At2g30620 (Histone H1.2) in Arabidopsis thaliana [P26569]

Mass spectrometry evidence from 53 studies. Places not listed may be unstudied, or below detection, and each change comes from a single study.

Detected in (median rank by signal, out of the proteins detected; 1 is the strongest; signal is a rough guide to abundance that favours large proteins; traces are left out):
  root	#300 of 6600 (5 studies, 88 to 1300)
  embryo	#290 of 1900 (1 study)
  whole plant	#600 of 4800 (4 studies, 320 to 3300)
  leaf trichomes	#300 of 940 (1 study)
  rosette	#710 of 4600 (2 studies, 710 to 720)
  shoot	#800 of 5200 (4 studies, 490 to 1200)
  seed	#1100 of 4600 (2 studies, 720 to 1400)
  seedling (Arabidopsis thaliana with Actinacidiphila bryophytorum)	#840 of 2400 (1 study)
  cell suspension culture	#1200 of 4800 (1 study)
  seedling (Arabidopsis thaliana with Actinacidiphila cocklensis)	#960 of 2400 (1 study)
  seedling	#1300 of 4000 (13 studies, middle half 1000 to 1600)
  leaf	#1100 of 2500 (9 studies, middle half 570 to 1300)
  cultured cells	#2200 of 3500 (3 studies, 430 to 2800)
  leaf epidermis (Arabidopsis thaliana with Fusarium graminearum)	#2500 of 3600 (1 study)

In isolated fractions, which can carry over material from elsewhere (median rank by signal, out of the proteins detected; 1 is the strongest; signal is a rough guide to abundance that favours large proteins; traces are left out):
  seed, polysomes	#39 of 5300 (1 study)
  leaf nuclei, nuclear extract	#28 of 1600 (1 study)
  inflorescence, nuclei-enriched extract	#140 of 3200 (1 study)
  root, plasma membrane	#300 of 4800 (1 study)
  seed, monosomes	#360 of 6300 (1 study)
  leaf, thylakoid membranes	#380 of 2000 (1 study)
  shoot, thylakoids	#510 of 2600 (1 study)
  chloroplasts	#1000 of 3700 (1 study)

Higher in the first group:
  seeds of Arabidopsis thaliana accession Cvi-0 vs seeds of Arabidopsis thaliana accession Col-0 | Cvi-0 vs Col-0, imbibed seeds, polysomal fraction | 2.2× (n=3)

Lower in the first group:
  seeds of Arabidopsis thaliana Col-0 | 48 h vs 26 h after imbibition | 1.7× (n=3)
  seeds of Arabidopsis thaliana accession Col-0 | imbibed (48 h) vs freshly harvested seeds, polysomal fraction | 4.3× (n=3)
  3-day-old Arabidopsis thaliana seedlings | bpg2 mutant with heterozygous uS10c deletion vs wild type | 3.4× (n=3)
  whole Arabidopsis thaliana plants | var1-1 mutant vs wild type, under cold stress at 12 °C | 1.9× (n=3)
  Arabidopsis thaliana Col-0 plants | nitrogen starvation vs control with nitrogen | 2.8× (n=4)
  Arabidopsis thaliana plants | nitrogen starvation vs control with nitrogen, in atg5 knockout | 10× (n=4)
  Arabidopsis thaliana plants | nitrogen starvation vs control with nitrogen, in atg7 knockout | 3.9× (n=4)
  Arabidopsis thaliana plants | nitrogen starvation vs control with nitrogen, in atg8 nine-gene mutant | 3.2× (n=4)

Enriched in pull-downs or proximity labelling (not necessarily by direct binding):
  anti-GFP immunoprecipitates from nuclei of inflorescence meristems of Arabidopsis thaliana 35S:AP1-GR ap1 cal plants | FUL-GFP pull-down vs control anti-GFP IP without FUL-GFP | quantified only in IM FUL-GFP IP (n=2)
  formaldehyde-crosslinked seedlings of Arabidopsis thaliana, snRNA pull-downs with biotinylated antisense oligonucleotides | U1 snRNA pull-down vs lacZ control oligonucleotide | quantified only in U1 snRNA (n=3)
  anti-FLAG immunoprecipitates from crosslinked nuclei of Arabidopsis thaliana seedlings | VRN1-FLAG line #24 IP vs IP in wild type without the transgene | 5.2× (n=2)
  anti-FLAG immunoprecipitates from crosslinked nuclei of Arabidopsis thaliana seedlings | VRN1-FLAG line #37 IP vs IP in wild type without the transgene | 8.8× (n=2)
  biotin-labelled streptavidin pull-downs from transgenic Arabidopsis thaliana seedlings expressing nuclear TurboID-YFP | histone H2B-TurboID pull-down vs nuclear TurboID-YFP control | 3.3× (n=3)
  anti-GFP pull-downs from nucleus-enriched extracts of 10-day-old Arabidopsis thaliana seedlings | ACINUS-VENUS-TurboID pull-down vs YFP-TurboID control pull-down | quantified only in ACINUS bait (n=3)